**Rattus norvegicus non-specific serine/threonine protein kinase (Tp53rkb)**

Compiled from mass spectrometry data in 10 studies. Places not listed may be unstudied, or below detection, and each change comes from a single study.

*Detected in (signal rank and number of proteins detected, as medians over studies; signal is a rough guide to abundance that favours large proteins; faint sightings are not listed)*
- cultured neuronal cells	rank 1300 of 6300 (1 study)
- PC12 cells	rank 1800 of 3900 (1 study)
- ovary	rank 1400 of 2400 (1 study)
- INS-1E cells	rank 3000 of 10000 (1 study)
- hippocampus	rank 2700 of 5600 (1 study)
- liver	rank 3200 of 5600 (2 studies, 2700 to 3700)
- frontal cortex	rank 3600 of 6700 (1 study)
- bone marrow mesenchymal stromal cells	rank 4000 of 7300 (1 study)

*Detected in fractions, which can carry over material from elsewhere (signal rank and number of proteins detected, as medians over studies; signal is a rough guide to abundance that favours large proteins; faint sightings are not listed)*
- INS-1E cells, cytoplasm	rank 1300 of 6800 (1 study)

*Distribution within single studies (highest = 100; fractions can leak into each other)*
- fractions of INS-1E cells: cytoplasm 100, whole 27, membranes 4, nucleus 2

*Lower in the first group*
- doxorubicin vs saline, in hearts of young Sprague-Dawley rats, males and females pooled: 1.9× (n=6)

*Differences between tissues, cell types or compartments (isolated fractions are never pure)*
- cytoplasm vs total lysate, in Rattus norvegicus INS-1E cells: 2.5× higher (n=3)
- membrane fraction vs total lysate, in Rattus norvegicus INS-1E cells: 9× lower (n=3)
- nucleus vs total lysate, in Rattus norvegicus INS-1E cells: 13× lower (n=3)